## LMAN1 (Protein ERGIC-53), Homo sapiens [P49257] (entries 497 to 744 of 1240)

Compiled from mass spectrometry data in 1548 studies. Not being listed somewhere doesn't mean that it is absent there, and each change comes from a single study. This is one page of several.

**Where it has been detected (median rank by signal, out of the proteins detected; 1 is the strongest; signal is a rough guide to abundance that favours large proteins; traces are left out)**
- HFFF2 cells (Homo sapiens with Human betaherpesvirus 5) — #1000 of 6800 (1 study)
- glioma stem cells — #1100 of 7000 (3 studies, 620 to 1100)
- patient-derived glioblastoma cells — #810 of 4100 (1 study)
- MDA-MB-415 cells — #800 of 4000 (1 study)
- U1 cells (Homo sapiens with Human immunodeficiency virus 1) — #1000 of 6400 (1 study)
- induced regulatory T cells — #750 of 3500 (1 study)
- lung endothelial cells — #1200 of 8500 (1 study)
- JJN-3 cells — #1200 of 8400 (1 study)
- A549 cells — #1000 of 6200 (29 studies, middle half 710 to 1300)
- hepatic progenitor cells — #750 of 3400 (1 study)
- T cells — #800 of 3900 (6 studies, 350 to 1400)
- cardiac microtissue — #740 of 3300 (1 study)
- embryoid bodies — #1100 of 7200 (1 study)
- H1688 cells — #600 of 2200 (1 study)
- H4 neuroglioma cells — #760 of 3500 (1 study)
- CHLA-266 cells — #680 of 2700 (1 study)
- NCI-H838 cells — #730 of 3100 (1 study)
- kidney endothelial cells — #1200 of 8500 (1 study)
- kidney cortex — #730 of 3100 (3 studies, 500 to 1500)
- LN-229 cells — #700 of 2900 (1 study)
- iPSC-derived midbrain dopaminergic neurons — #1100 of 6800 (2 studies, 500 to 1700)
- T47D cells — #860 of 4300 (8 studies, middle half 640 to 1300)
- Expi293F cells — #770 of 3400 (1 study)
- kidney organoids — #820 of 3800 (2 studies, 310 to 1300)
- dentate gyrus — #930 of 4900 (1 study)
- SNU-387 cells — #1100 of 6300 (2 studies, 1000 to 1100)
- stem cell-derived cerebral organoids — #990 of 5600 (1 study)
- stratum corneum — #790 of 3500 (1 study)
- iPSC-derived cardiomyocyte differentiation culture — #880 of 4400 (1 study)
- MKN cells — #630 of 2200 (1 study)
- oral squamous cell carcinoma — #900 of 4600 (1 study)
- THP-1 macrophages — #920 of 4800 (9 studies, middle half 620 to 1100)
- Huh7 cells (Homo sapiens with Severe acute respiratory syndrome coronavirus 2) — #1000 of 5900 (2 studies, 540 to 1500)
- skin organoid epidermis — #1100 of 7100 (1 study)
- endometrium — #850 of 4000 (1 study)
- interventricular septum — #990 of 5400 (1 study)
- terminal ileum — #530 of 1500 (1 study)
- lung fibroblasts on scaffold — #270 of 390 (1 study)
- 22Rv1 cells — #970 of 5100 (8 studies, middle half 760 to 1200)
- endothelial cells — #890 of 4300 (1 study)
- SF188 cells — #710 of 2800 (1 study)
- hTERT RPE-1 cells — #1100 of 7100 (3 studies, 520 to 1500)
- MelJuSo cells — #960 of 5000 (2 studies, 530 to 1400)
- HCC1937 cells — #860 of 4100 (1 study)
- neural progenitor cells — #1100 of 6500 (4 studies, 870 to 1400)
- A549-hACE2 cells (Homo sapiens with Severe acute respiratory syndrome coronavirus 2) — #1100 of 6700 (1 study)
- breast — #700 of 2600 (5 studies, 440 to 940)
- dermis — #680 of 2500 (2 studies, 340 to 1000)
- A431 cells — #1100 of 6200 (4 studies, 560 to 1400)
- ACHN cells — #800 of 3400 (1 study)
- abdominal aorta — #340 of 600 (1 study)
- left atrial appendage — #640 of 2200 (1 study)
- Panc-1 cells — #1100 of 6200 (6 studies, 900 to 2100)
- OCI-Ly1 cells — #1200 of 7900 (1 study)
- Caco-2 cells (Homo sapiens with Severe acute respiratory syndrome coronavirus 2) — #990 of 5100 (4 studies, 430 to 2700)
- colorectal tumor — #880 of 4000 (5 studies, 680 to 1000)
- lung microvascular endothelial cells — #940 of 4600 (1 study)
- naive pluripotent stem cells — #910 of 4300 (1 study)
- CD8+ T cells — #720 of 2600 (3 studies, 430 to 1200)
- right ventricle myocardium — #720 of 2600 (1 study)
- pheochromocytoma cells — #850 of 3600 (1 study)
- ascending colon — #670 of 2300 (1 study)
- skin — #840 of 3600 (8 studies, middle half 820 to 950)
- placenta — #550 of 1500 (2 studies, 460 to 640)
- mammary xenograft tumor (Homo sapiens with Mus musculus) — #1300 of 8100 (1 study)
- tonsil — #850 of 3600 (2 studies, 660 to 1000)
- HFE cells — #580 of 1700 (1 study)
- myocardium — #750 of 2800 (1 study)
- microglia — #1200 of 7200 (1 study)
- A549-hACE2 cells — #1200 of 6700 (1 study)
- tumor-associated macrophages — #970 of 4700 (2 studies, 650 to 1300)
- CCRF-CEM cells — #870 of 3600 (1 study)
- Caki-2 cells — #830 of 3300 (1 study)
- pluripotent stem cell-derived neurons — #920 of 4100 (1 study)
- BEAS-2B cells — #730 of 2500 (3 studies, 480 to 1600)
- sonicate fluid — #760 of 2700 (1 study)
- mobilized peripheral blood CD34+ cells — #1300 of 8300 (1 study)
- SW48 cells — #840 of 3400 (1 study)
- GP2d cells — #1200 of 6200 (1 study)
- U251 cells — #1100 of 5400 (3 studies, 790 to 1400)
- iPSC-derived cardiomyocytes — #1000 of 4600 (8 studies, middle half 750 to 1100)
- SU-DIPGXIII cells — #750 of 2600 (1 study)
- visceral adipose tissue — #720 of 2400 (2 studies, 580 to 850)
- Merkel cell carcinoma xenograft tumor (Homo sapiens with Mus musculus) — #1500 of 11000 (1 study)
- CHME3 cells — #910 of 3800 (1 study)
- gingival epithelial cells — #500 of 1100 (1 study)
- HCA2 fibroblasts — #660 of 2000 (1 study)
- SW480 cells — #1200 of 6700 (8 studies, middle half 1100 to 1400)
- alveolar type 2 epithelial cells — #760 of 2600 (1 study)
- T2 cells — #1000 of 4700 (1 study)
- MCF-7 cells — #1000 of 4600 (29 studies, middle half 790 to 1500)
- A549 cells (Homo sapiens with Simian adenovirus Y25 with Severe acute respiratory syndrome coronavirus 2) — #1200 of 6400 (1 study)
- Huh7 cells (Homo sapiens with Poliovirus) — #640 of 1800 (1 study)
- RMG-1 cells — #760 of 2500 (1 study)
- OECM-1 cells — #1200 of 6700 (1 study)
- neutrophils — #830 of 3100 (4 studies, 310 to 900)
- PeTa cells — #920 of 3700 (1 study)
- LS174T cells — #1000 of 4700 (2 studies, 810 to 1300)
- iPSC-derived neuronal cells — #1300 of 7600 (1 study)
- epidermis — #690 of 2100 (4 studies, 650 to 1400)
- OCI cells — #820 of 2900 (1 study)
- metastatic tumor — #700 of 2100 (1 study)
- HEK293T cells (Homo sapiens with Severe acute respiratory syndrome coronavirus 2) — #1100 of 5200 (1 study)
- intrahepatic cholangiocarcinoma cell lines — #790 of 2700 (1 study)
- dermal microvascular endothelial cells — #1300 of 6700 (2 studies, 1100 to 1400)
- adipocytes — #940 of 3700 (2 studies, 760 to 1100)
- kidney — #860 of 3200 (7 studies, 510 to 1400)
- Capan-2 cells — #760 of 2400 (3 studies, 360 to 1100)
- retina — #980 of 4100 (2 studies, 920 to 1000)
- coronary artery endothelial cells — #960 of 3900 (4 studies, 500 to 1700)
- vitreous humor — #390 of 640 (1 study)
- H1975 cells — #850 of 3000 (1 study)
- HaCaT cells — #880 of 3200 (8 studies, middle half 720 to 1200)
- HPDE cells — #780 of 2500 (1 study)
- paraganglioma — #910 of 3500 (1 study)
- UM-UC-3 cells — #1000 of 4100 (2 studies, 720 to 1300)
- Burkitt lymphoma tumor — #1100 of 4900 (1 study)
- amniotic fluid cells — #650 of 1800 (3 studies, 260 to 770)
- SCC13 cells — #1000 of 4400 (1 study)
- NT2-D1 cells — #1100 of 4800 (1 study)
- HEL cells — #1200 of 5500 (1 study)
- carotid atherosclerotic plaque — #870 of 3000 (2 studies, 680 to 1100)
- SW620 cells — #1300 of 6700 (4 studies, 1100 to 2100)
- HEK293T cells — #1200 of 5300 (45 studies, middle half 850 to 1400)
- SNU-423 cells — #1300 of 6600 (1 study)
- LNCaP AI cells — #1300 of 6700 (1 study)
- RPE1 cells — #880 of 3000 (5 studies, 630 to 1400)
- pluripotent stem cells — #1200 of 5600 (1 study)
- heart — #950 of 3500 (4 studies, 780 to 1200)
- urothelial cells (Homo sapiens with BK polyomavirus) — #1400 of 7500 (1 study)
- blood neutrophils — #1000 of 3800 (9 studies, middle half 800 to 1100)
- left ventricle — #1200 of 5000 (5 studies, 750 to 2700)
- lymphoblastoid cells — #980 of 3600 (2 studies, 930 to 1000)
- SK-MEL-2 cells — #1300 of 6600 (1 study)
- breast cell lines — #790 of 2300 (1 study)
- HCT116 cells — #1200 of 5100 (34 studies, middle half 920 to 1300)
- urothelial cells — #1400 of 7500 (1 study)
- SK-N-BE(2)-C cells — #1100 of 4700 (1 study)
- subcutaneous adipose tissue — #920 of 3100 (4 studies, 550 to 2100)
- gingiva — #630 of 1400 (1 study)
- intestine — #770 of 2200 (1 study)
- iPSC-derived cortical neurons — #1200 of 5500 (2 studies, 1100 to 1300)
- SK-N-BE(2) cells — #1300 of 6600 (2 studies, 1200 to 1500)
- MO3.13 cells — #710 of 1800 (4 studies, 350 to 1400)
- SK-HEP-1 cells — #1000 of 3600 (1 study)
- BeWo b30 cells — #1100 of 4000 (1 study)
- cardiac organoids — #1200 of 5200 (2 studies, 1000 to 1400)
- SUIT-2 cells — #830 of 2500 (1 study)
- cerebellum — #1000 of 3700 (3 studies, 810 to 1100)
- neuroepithelial stem cells — #960 of 3200 (1 study)
- KM12 cells — #1200 of 5500 (2 studies, 800 to 1700)
- ABC-1 cells — #970 of 3300 (1 study)
- HMC3 cells — #1500 of 8100 (2 studies, 500 to 2500)
- cerebral organoids — #1200 of 5400 (9 studies, middle half 760 to 1400)
- RPTEC/TERT1 cells — #980 of 3300 (2 studies, 950 to 1000)
- cerebrospinal fluid — #550 of 1100 (11 studies, middle half 510 to 690)
- epithelial cells — #910 of 2900 (1 study)
- cancer cell lines — #1400 of 6900 (2 studies, 1200 to 1600)
- SUP-T1 cells — #890 of 2700 (2 studies, 710 to 1100)
- Caki-1 cells — #800 of 2200 (3 studies, 750 to 910)
- hCMEC/D3 cells — #1300 of 5500 (2 studies, 840 to 1700)
- gastric tumor tissue — #660 of 1500 (1 study)
- K029A cells — #1400 of 6600 (1 study)
- type 1 skeletal muscle fibers — #750 of 1900 (1 study)
- iPSC-derived neural cells — #1600 of 8300 (1 study)
- heart left ventricle — #960 of 3100 (5 studies, 520 to 1500)
- spleen — #990 of 3200 (1 study)
- CFPAC-1 cells — #820 of 2200 (2 studies, 390 to 1200)
- trophoblast stem cells — #1300 of 5200 (2 studies, 450 to 2100)
- breast lobules — #530 of 900 (1 study)
- SeAx cells — #1000 of 3500 (1 study)
- colon organoids — #1000 of 3300 (3 studies, 530 to 1400)
- OE19 cells — #1000 of 3200 (1 study)
- PL45 cells — #880 of 2500 (1 study)
- jejunal enteroids — #1400 of 6700 (1 study)
- CD34+ hematopoietic stem/progenitor cells — #1500 of 7000 (1 study)
- synovial fibroblasts — #1100 of 4100 (2 studies, 900 to 1400)
- thrombus — #750 of 1800 (2 studies, 630 to 870)
- MUTZ-3 cells — #1200 of 4200 (1 study)
- gastric tumor stroma — #700 of 1500 (1 study)
- neurons — #1400 of 5800 (1 study)
- LM2 cells — #1500 of 7400 (1 study)
- NP/inner annulus fibrosus — #570 of 990 (1 study)
- A375R cells — #1400 of 5600 (1 study)
- duodenum — #660 of 1300 (2 studies, 610 to 700)
- monocyte-derived dendritic cells — #830 of 2100 (1 study)
- HK-2 cells — #1200 of 4600 (2 studies, 470 to 2000)
- Huh1 cells — #1400 of 5900 (2 studies, 1200 to 1600)
- renal proximal tubular epithelial cells — #1600 of 7500 (1 study)
- B-ALL cells — #770 of 1800 (1 study)
- esophagus — #950 of 2800 (6 studies, 450 to 1600)
- NT2 cells — #1400 of 6100 (2 studies)
- LNCaP-abl cells — #790 of 1900 (1 study)
- MDA-MB-468 cells — #1400 of 5600 (5 studies, 630 to 3300)
- renal proximal tubular epithelial cells (Homo sapiens with BK polyomavirus) — #1600 of 7500 (1 study)
- HFFF-TERT fibroblasts (Homo sapiens with human cytomegalovirus) — #1400 of 5800 (1 study)
- brain organoids (Homo sapiens with Oropouche virus) — #1300 of 5200 (1 study)
- Huh-7 Lunet cells — #960 of 2700 (1 study)
- urinary bladder — #1000 of 3100 (2 studies)
- SW480 and SW620 cells — #1100 of 3700 (1 study)
- meninges — #1000 of 3100 (1 study)
- RD cells (Homo sapiens with Enterovirus A71) — #950 of 2600 (1 study)
- MEL202 R625G-DEG cells — #1700 of 7900 (1 study)
- low-grade serous ovarian carcinoma cell lines — #1400 of 5500 (1 study)
- SNU-C5 cells (Homo sapiens with Escherichia coli) — #1800 of 9100 (1 study)
- colon submucosa/wall — #1000 of 3000 (1 study)
- Huh7 cells (Homo sapiens with Zika virus) — #800 of 1800 (1 study)
- SCC61 cells — #1100 of 3300 (1 study)
- BJ fibroblasts — #940 of 2500 (1 study)
- HEK293 Flp-In cells — #1700 of 8400 (1 study)
- seminal plasma — #530 of 780 (1 study)
- MKL-1 cells (Homo sapiens with Merkel cell polyomavirus) — #1200 of 3900 (1 study)
- tear fluid and conjunctival cells — #630 of 1100 (1 study)
- A549 cells (Homo sapiens with Influenza B virus) — #1400 of 5300 (1 study)
- A2780 cells — #1600 of 7300 (3 studies, 330 to 1700)
- OVCAR-8 cells — #1500 of 6000 (3 studies, 800 to 1800)
- JeKo-1 cells — #1400 of 5500 (1 study)
- blood platelets — #840 of 1900 (3 studies, 830 to 1000)
- skin-derived mast cells — #1200 of 4100 (1 study)
- prefrontal cortex — #1800 of 8500 (1 study)
- SK-N-BE(2) cells (Homo sapiens with Human alphaherpesvirus 3) — #1400 of 5600 (1 study)
- chronic lymphocytic leukemia cells — #1200 of 3800 (3 studies, 200 to 1400)
- cultured breast cell line — #1600 of 6900 (1 study)
- RKO cells — #1600 of 6500 (6 studies, 1400 to 3500)
- alveoli — #730 of 1400 (1 study)
- Huh7 xenograft tumor (Homo sapiens with Mus musculus) — #1300 of 4400 (1 study)
- LN-18 cells — #930 of 2300 (1 study)
- CD4+CCR6+ T cells — #1400 of 5000 (1 study)
- neural stem cell spheroids — #1000 of 2600 (1 study)
- A549 cells (Homo sapiens with Severe acute respiratory syndrome coronavirus 2) — #1300 of 4100 (4 studies, 900 to 2400)
- astrocytes — #1300 of 4000 (3 studies, 370 to 1900)
- ovarian clear cell carcinoma cells — #1600 of 6100 (1 study)
- OE33 cells — #1400 of 4600 (2 studies, 1300 to 1400)
- RT-112 cells — #1000 of 2600 (1 study)
- SNU-C5 cells — #1800 of 8000 (1 study)
- NBL-S cells — #1300 of 3900 (1 study)
- tubulointerstitium — #730 of 1300 (1 study)
- perirhinal cortex — #1400 of 4900 (1 study)
- embryonic stem cells — #1700 of 7100 (6 studies, 440 to 2900)
- iPS cells — #1200 of 3400 (5 studies, 740 to 1600)
- memory T cells — #1500 of 5500 (1 study)
- MCF7-TR cells — #740 of 1300 (1 study)
- gingival crevicular fluid (Homo sapiens with microbial community) — #1000 of 2500 (1 study)
- adrenal medulla — #1000 of 2400 (1 study)
- Flp-In 293 cells — #1800 of 7700 (1 study)
- skin dermal-epidermal junction — #630 of 920 (1 study)
- brain — #1500 of 5100 (3 studies, 1500 to 2300)
- WaGa cells (Homo sapiens with Merkel cell polyomavirus) — #1300 of 4200 (1 study)